Title: EMC1 (ER membrane protein complex subunit 1), Bos taurus

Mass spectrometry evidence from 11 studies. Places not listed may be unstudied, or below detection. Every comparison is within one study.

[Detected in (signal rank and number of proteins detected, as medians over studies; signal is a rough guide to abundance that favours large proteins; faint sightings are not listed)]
* kidney — rank 860 of 5200 (1 study)
* MDBK cells — rank 970 of 3100 (1 study)
* MDBK cells (Bos taurus with Caprine alphaherpesvirus 1) — rank 980 of 3100 (1 study)
* anterior pituitary — rank 1100 of 3800 (1 study)
* arcuate nucleus — rank 1300 of 4300 (1 study)
* cumulus cells — rank 1000 of 2100 (1 study)
* rumen epithelium — rank 1300 of 3000 (1 study)
* myoblasts — rank 1600 of 4800 (1 study)
* granulosa cells — rank 1600 of 4100 (1 study)
* blastocyst — rank 1200 of 2200 (2 studies, 1100 to 1300)
* testis — rank 2200 of 4400 (1 study)